**Regulator of G-protein signaling 19 (RGS19), Homo sapiens**

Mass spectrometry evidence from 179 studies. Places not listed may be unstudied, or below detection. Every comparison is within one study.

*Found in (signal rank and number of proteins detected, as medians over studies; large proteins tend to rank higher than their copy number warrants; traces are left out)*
- platelets [#960 of 3500 (2 studies, 760 to 1200)]
- B cells [#1100 of 4400 (2 studies, 880 to 1300)]
- blood neutrophils [#1000 of 4000 (7 studies, 380 to 3100)]
- bronchoalveolar lavage fluid [#1200 of 4600 (1 study)]
- CD8+ CAR-T cells [#1500 of 6400 (1 study)]
- sputum [#1000 of 2600 (1 study)]
- melanoma tumor [#1100 of 2700 (1 study)]
- neutrophils [#1200 of 3100 (4 studies, 620 to 1800)]
- monocytes [#1200 of 3000 (3 studies, 940 to 1900)]
- CD4+ CAR-T cells [#1700 of 5100 (1 study)]
- T cells [#1200 of 2500 (2 studies, 1100 to 1400)]
- CD4+ T cells [#2200 of 7700 (1 study)]
- vertebra bone marrow [#1900 of 5400 (1 study)]
- CD8+ T cells [#1200 of 2100 (1 study)]
- spleen [#1500 of 3200 (1 study)]
- B-ALL cells [#1200 of 1800 (1 study)]
- low-density neutrophils [#1500 of 3100 (1 study)]
- peripheral blood mononuclear cells [#2200 of 6100 (4 studies, 1200 to 3600)]
- skin fibroblasts [#2500 of 7300 (2 studies, 1900 to 3200)]
- monocyte-derived macrophages [#2100 of 5000 (4 studies, 2000 to 3300)]
- CD4+CCR6+ T cells [#2100 of 5000 (1 study)]
- conventional CD4+ T cells [#1600 of 3000 (1 study)]
- regulatory T cells [#1700 of 3100 (1 study)]
- CD8+ T cell clones [#1700 of 2800 (1 study)]
- pelvis bone marrow [#2400 of 5500 (1 study)]
- NB4 cells [#2300 of 4900 (2 studies, 1600 to 2900)]
- occipital artery [#2100 of 4200 (1 study)]
- naive B cells [#1900 of 3300 (2 studies, 940 to 2800)]
- blood [#1900 of 3400 (1 study)]
- THP-1 cells [#2700 of 6100 (7 studies, 1500 to 4600)]
- iPSC-derived microglia [#2900 of 6700 (2 studies, 1900 to 3800)]
- dermal microvascular endothelial cells [#2900 of 6700 (2 studies, 2600 to 3200)]
- microglia [#3000 of 7200 (1 study)]
- pelvis [#2600 of 5400 (1 study)]
- AML cells [#2800 of 6000 (3 studies, 2600 to 3900)]
- HMy2.C1R cells [#3200 of 7700 (1 study)]
- macrophages [#2300 of 3900 (1 study)]
- iPSC-derived macrophages [#3300 of 7200 (2 studies, 2800 to 3700)]
- MOLT-4 cells [#3000 of 6100 (1 study)]
- blood outgrowth endothelial cells [#3600 of 8300 (1 study)]
- SKM-1 cells [#3000 of 6000 (1 study)]
- pleura [#2900 of 5500 (1 study)]
- T-ALL cells [#3400 of 7500 (1 study)]
- vertebra [#3000 of 5700 (1 study)]
- mesenchymal stem cells [#3400 of 6800 (1 study)]
- liver [#3000 of 4900 (3 studies, 1900 to 5400)]
- AML blasts [#3100 of 5000 (1 study)]
- OCI-AML2 cells [#3400 of 6100 (1 study)]
- medulloblastoma [#3900 of 8200 (1 study)]
- peripheral blood AML blasts [#3200 of 5500 (1 study)]
- dermal fibroblasts [#3300 of 5700 (1 study)]
- temporal artery [#2800 of 4200 (1 study)]
- tonsil [#3100 of 5000 (1 study)]
- medulloblastoma tumor [#4000 of 8300 (1 study)]
- SIG-M5 cells [#3400 of 5800 (1 study)]
- HMC3 cells [#4000 of 8100 (2 studies, 3100 to 4900)]
- MCF7 cells [#4000 of 7800 (5 studies, 1900 to 5900)]
- MRC-5 cells [#3500 of 5900 (1 study)]
- leukemic stem/progenitor cells [#4000 of 7800 (1 study)]
- mammary xenograft tumor (Homo sapiens with Mus musculus) [#4100 of 8100 (1 study)]
- breast tumor [#3200 of 4900 (1 study)]
- endothelial colony forming cells [#4200 of 8300 (1 study)]
- bile duct [#3100 of 4600 (1 study)]
- MRC-5 cells (Homo sapiens with Simian adenovirus Y25 with Severe acute respiratory syndrome coronavirus 2) [#3600 of 5900 (1 study)]
- HL-60 cells [#3500 of 5500 (2 studies, 3200 to 3700)]
- U937 cells [#3300 of 4900 (3 studies, 2300 to 4000)]
- naive T cells [#3500 of 5400 (1 study)]
- U1 cells (Homo sapiens with Human immunodeficiency virus 1) [#3800 of 6400 (1 study)]
- PLB-985 cells [#3600 of 5900 (1 study)]
- A673 cells [#3800 of 6300 (1 study)]
- liver endothelial cells [#4400 of 8400 (1 study)]
- kidney endothelial cells [#4500 of 8500 (1 study)]
- lung [#4500 of 8800 (3 studies, 3000 to 5100)]
- peripheral blood leukemia cells [#3600 of 5600 (3 studies, 3300 to 3700)]
- PL-21 cells [#3700 of 5700 (1 study)]
- MDA-MB-468 cells [#5100 of 11000 (1 study)]
- lung endothelial cells [#4500 of 8500 (1 study)]
- NCI-H929 cells [#4500 of 8500 (1 study)]
- aortic endothelial cells [#4600 of 8600 (1 study)]
- LPS141 cells [#4500 of 8200 (1 study)]
- mobilized peripheral blood CD34+ cells [#4600 of 8300 (1 study)]
- cardiac endothelial cells [#4600 of 8400 (1 study)]
- brain endothelial cells [#4700 of 8500 (1 study)]
- HT-29 cells [#4400 of 7500 (1 study)]
- PSN1 cells [#4800 of 8900 (1 study)]
- MOLM-13 cells [#3900 of 5800 (1 study)]
- THP-1 macrophages [#3900 of 5600 (3 studies, 1900 to 4600)]
- proximal tubular epithelial cells [#4100 of 6400 (1 study)]
- memory T cells [#3900 of 5500 (1 study)]
- 1BR3-hTERT cells [#4500 of 7400 (1 study)]
- SD-1 cells [#3900 of 5700 (1 study)]
- iPSC-derived endothelial cells [#4300 of 6700 (1 study)]
- MCF10A cells [#4200 of 6300 (1 study)]
- HaCaT cells [#4000 of 5800 (1 study)]
- SW480 cells [#4600 of 7700 (4 studies, 2200 to 6200)]
- OCI-AML5 cells [#4100 of 5900 (1 study)]
- OCI-AML3 cells [#4200 of 6000 (1 study)]
- Mono-Mac-6 cells [#4200 of 6000 (1 study)]
- SW620 cells [#4400 of 6800 (1 study)]
- BT-549 cells [#4500 of 7000 (1 study)]
- QBI-293 cells [#4500 of 7000 (1 study)]
- HFFF-TERT fibroblasts (Homo sapiens with human cytomegalovirus) [#4600 of 7300 (1 study)]
- BLM cells [#4800 of 7700 (1 study)]
- THP-1 macrophages (Homo sapiens with Vaccinia virus) [#4600 of 7200 (1 study)]
- pancreatic cancer cells [#4400 of 6300 (1 study)]
- liver metastasis [#4600 of 7000 (1 study)]
- iPSC-derived astrocytes (Homo sapiens with JC polyomavirus) [#4800 of 7600 (1 study)]
- JJN-3 cells [#5100 of 8400 (1 study)]
- HUVEC [#4500 of 6500 (3 studies, 3900 to 4600)]
- LM2 cells [#4800 of 7400 (1 study)]
- umbilical vein endothelial cells [#4500 of 6500 (1 study)]
- colorectal tumor [#5600 of 10000 (1 study)]
- fibroblasts (Homo sapiens with Human betaherpesvirus 5) [#4700 of 6900 (1 study)]
- MEG-01 cells [#4800 of 7400 (1 study)]
- NCI-H2030 cells [#5100 of 7900 (1 study)]
- SH-SY5Y cells [#5300 of 8600 (2 studies, 4600 to 6000)]
- MCF7 and T47D cells [#5000 of 7400 (1 study)]
- SK-MEL-147 cells [#5200 of 8000 (1 study)]
- MDA-MB-231 cells [#5300 of 8500 (4 studies, 4200 to 6400)]
- A431 cells [#5200 of 8000 (2 studies, 5100 to 5300)]
- Jurkat cells [#5200 of 7900 (2 studies, 4500 to 5900)]
- SW1990 cells [#4900 of 7000 (1 study)]
- IMR-90 cells [#5600 of 8500 (1 study)]
- lymphoma cell lines [#5800 of 9100 (1 study)]
- renal proximal tubular epithelial cells [#5300 of 7500 (1 study)]
- Merkel cell carcinoma xenograft tumor (Homo sapiens with Mus musculus) [#6300 of 11000 (1 study)]
- KYSE-270 cells [#5600 of 8300 (1 study)]
- KCNR cells [#6000 of 8700 (1 study)]
- T-REx-293 cells [#6200 of 8900 (1 study)]
- SNU-C5 cells (Homo sapiens with Escherichia coli) [#6300 of 9100 (1 study)]
- head and neck squamous cell carcinoma tumor [#6400 of 9200 (1 study)]

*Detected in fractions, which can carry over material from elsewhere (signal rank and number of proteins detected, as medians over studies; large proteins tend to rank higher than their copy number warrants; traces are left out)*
- HL-60 cells, SMA-resistant membranes [#160 of 1400 (1 study)]
- PLB-985 cells, extracellular vesicles [#360 of 1500 (1 study)]
- PLB-985 cells, extracellular vesicles (Homo sapiens with Aspergillus fumigatus) [#390 of 1500 (1 study)]
- A549 cells, early endosomes (Homo sapiens with Influenza A virus) [#900 of 7400 (1 study)]
- A549 cells, late endosomes (Homo sapiens with Influenza A virus) [#900 of 7200 (1 study)]
- blood plasma, extracellular vesicles [#630 of 2300 (2 studies, 420 to 840)]
- foreskin fibroblasts, nucleus [#1300 of 4500 (1 study)]
- NB-EBC1 cells, plasma membrane [#1500 of 5000 (1 study)]

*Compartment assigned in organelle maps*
- plasma membrane [MRC-5 cells, fibroblasts, HFFF2 cells, HEK293 cells, THP-1 cells, iNeurons, CFBE41o- cells]

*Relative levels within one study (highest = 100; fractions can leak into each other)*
- thyroid cancer cells 100, haematopoietic and lymphoid cancer cell lines 55, urinary tract cancer cells 46, kidney cancer cell lines 44, down to prostate cancer cell lines 13
- MDA-MB-157 cells 100, HCC1419 cells 95, MCF7 cells 91, SUM149PT cells 91, down to CAL-51 cells 49
- NB4 cells 100, SKM-1 cells 97, OCI-AML2 cells 73, SIG-M5 cells 70, down to UT-7 cells 15
- Kasumi-10 cells 100, COG-LL-355h cells 98, NALL-1 cells 97, TALL-104 cells 88, down to HPB-ALL cells 19
- MCF7 cells 100, LPS141 cells 76, Jurkat cells 64, BLM cells 58, down to K562 cells 28
- fractions of MDA-MB-231 cells: small extracellular vesicles 100, blebbisomes 64, motile vesicles 62, large extracellular vesicles 44

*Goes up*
- 6 Gy irradiation (48 h) vs untreated, in PBRM1 knockout cells — human 1BR3-hTERT immortalized fibroblasts — 1.4× (n=2)
- 3D culture vs 2D adherent culture, control shGFP cells — human A673 Ewing sarcoma cells — 1.5× (n=3)
- embryoid body differentiation vs undifferentiated stem cells — embryoid bodies differentiated from human H9 embryonic stem cells vs human H9 embryonic stem cells — 1.6× (n=3)
- Crohn's disease vs healthy control — intestinal biopsies (ileum or colon) from newly diagnosed, treatment-naive patients and healthy controls — 1.7× (n=67)
- iPSC-derived endothelial cells (day 21) vs undifferentiated iPSCs — human iPSC-derived endothelial cells vs human induced pluripotent stem cells — 6.5× (n=3)
- classical Hodgkin lymphoma cells vs small lymphocytic lymphoma cells — laser-microdissected cells from FFPE lymph node tissue of a patient with composite lymphoma — 2.4× (n=4, technical repeats)
- long-term estrogen-deprived (LTED) vs parental, both serum-starved and unstimulated — human MCF7 breast cancer cells — 2.8× (n=3)
- tamoxifen-resistant (TAMR) vs parental, both serum-starved and unstimulated — human MCF7 breast cancer cells — 2.3× (n=3)
- 5 uM brequinar (24 h) vs DMSO — human PaTu-8902 pancreatic cancer cells — 1.4× (n=3)
- 500 nM brequinar (7 days) vs DMSO — human PaTu-8902 pancreatic cancer cells — 1.6× (n=3)
- 5 uM brequinar (7 days) vs DMSO — human PaTu-8902 pancreatic cancer cells — 1.3× (n=3)
- 5 uM brequinar (24 h) vs DMSO — human PaTu-8988T pancreatic cancer cells — 1.4× (n=3)
- TNF plus cycloheximide (24 h) vs before treatment — culture supernatant of human THP-1 cells — quantified only in 24 h (n=4)
- temozolomide for 6 days vs untreated — human U251 glioblastoma cells under continuous temozolomide treatment — 2.1× (n=5)
- temozolomide for 10 days vs untreated — human U251 glioblastoma cells under continuous temozolomide treatment — 1.5× (n=5)
- DON vs untreated — human U937 promonocytic cells — 1.3× (n=3)
- aging vs control — human WI-38 fibroblast cells — 1.6×

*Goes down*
- adrenocortical tumour vs normal adrenal tissue — adrenal gland tissue from children — 1.7× (n=32)
- EBV infection (2 days) vs uninfected — primary B cells isolated from human peripheral blood and cultured — 1.8× (n=3)
- EBV infection (4 days) vs uninfected — primary B cells isolated from human peripheral blood and cultured — 3.4× (n=3)
- EBV infection (7 days) vs uninfected — primary B cells isolated from human peripheral blood and cultured — 3.2× (n=3)
- EBV infection (14 days) vs uninfected — primary B cells isolated from human peripheral blood and cultured — 3.5× (n=3)
- EBV infection (28 days) vs uninfected — primary B cells isolated from human peripheral blood and cultured — 4.4× (n=3)
- FBL knockdown vs scrambled control, 96 h — cultured human cells — 1.5× (n=3)
- STIL vs FOXJ1-negative epithelium — laser-microdissected epithelial cells from human fallopian tube lesions and high-grade serous carcinoma — 1.5× (n=8)
- iPSC 201B7 vs parental dermal fibroblasts — human induced pluripotent stem cells 201B7 vs human dermal fibroblasts HDF1388 in culture — quantified only in Fibroblasts (n=3)
- JC polyomavirus infection (day 14) vs mock infection — small extracellular vesicles from the supernatant of human iPSC-derived astrocytes — 1.7× (n=4)
- JC polyomavirus infection (day 21) vs mock infection — small extracellular vesicles from the supernatant of human iPSC-derived astrocytes — 1.8× (n=4)
- JC polyomavirus infection (day 28) vs mock infection — small extracellular vesicles from the supernatant of human iPSC-derived astrocytes — 1.9× (n=4)
- ATP6V1E1 knockdown vs non-targeting control — lysosomes isolated by Lyso-IP from human K562 CRISPRi cells (total lysosomal extract) — 1.5× (n=3)
- hepatocellular carcinoma tumor vs adjacent non-tumor tissue — liver tissue from patients with hepatocellular carcinoma — 2.6× (n=124)
- hepatocellular carcinoma vs intrahepatic cholangiocarcinoma on normal liver — fresh-frozen tumour tissue from patients with liver or bile duct cancers — 4.4× (n=6)
- large cell neuroendocrine carcinoma vs adenocarcinoma — early-stage non-small cell lung cancer tumours — 1.3× (n=10)
- CASP3 shRNA vs scrambled shRNA, 3 days after transduction — human MDA-MB-231 breast cancer cells — 1.3× (n=2)
- 100 nM crenolanib vs DMSO control — extracellular vesicles secreted by human MOLM-14 acute myeloid leukemia cells — 1.4× (n=3)
- 10 nM crenolanib plus 50 nM HPI-1 vs DMSO control — extracellular vesicles secreted by human MOLM-14 acute myeloid leukemia cells — 1.4× (n=3)
- PMA-differentiated M0 macrophages vs undifferentiated THP-1 monocytes — PMA-differentiated human THP-1 macrophages vs human THP-1 cells — 2.3× (n=3)

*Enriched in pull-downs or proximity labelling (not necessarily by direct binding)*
- wild-type envelope pull-down vs control pull-down — anti-FLAG pull-downs from human HaCaT keratinocytes expressing FLAG-tagged dengue virus envelope protein — 5.9× (n=3)
- E273T envelope pull-down vs control pull-down — anti-FLAG pull-downs from human HaCaT keratinocytes expressing FLAG-tagged dengue virus envelope protein — 7.6× (n=3)
- alk-16 labelling vs DMSO, both hydroxylamine eluted — click chemistry streptavidin pull-downs (hydroxylamine eluted) from human HEK293T cells — quantified only in alk-16 (n=3)
- anti-AAK1 IP from wild-type vs AAK1 knockout cells — anti-AAK1 immunoprecipitates from human hTERT RPE1 cells — 4.3× (n=4)
- wild-type envelope pull-down vs control pull-down — anti-FLAG pull-downs from human Huh7 cells expressing FLAG-tagged dengue virus envelope protein — quantified only in Huh7 WT E (n=3)
- E273T envelope pull-down vs control pull-down — anti-FLAG pull-downs from human Huh7 cells expressing FLAG-tagged dengue virus envelope protein — quantified only in Huh7 E273T (n=3)

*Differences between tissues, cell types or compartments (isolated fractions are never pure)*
- primary adipocytes vs stromal vascular fraction — Homo sapiens — 1.9× lower (n=7)
- blood outgrowth endothelial cells vs umbilical vein endothelial cells, both untreated — Homo sapiens — 1.6× higher (n=3)
- density fraction 8 vs fraction 1 — extracellular vesicles isolated by density gradient from postmortem brain tissue of individuals with Alzheimer's disease — quantified only in Fraction 1 (n=5)
- membrane/organelle fraction vs cytosol, resting cells — Homo sapiens CD4+ T cells — 2.9× higher (n=3)
- CD8+ T cells vs B cells — Homo sapiens — 1.7× lower (n=4)
- nuclear vs cytoplasmic fraction, mock-infected — Homo sapiens foreskin fibroblasts — quantified only in Nucleus mock (n=3)
- 30,000 g pellet vs 10,000 g pellet — extracellular vesicles from conditioned medium of human Jurkat cells — 1.9× higher (n=3)
- 100,000 g pellet vs 10,000 g pellet — extracellular vesicles from conditioned medium of human Jurkat cells — 2.1× higher (n=3)
- monocytes vs CD8+ T cells — Homo sapiens — 1.7× higher (n=4)
- extracellular vesicles vs whole cell lysate — Homo sapiens trophectoderm stem cells — quantified only in EVs (n=6)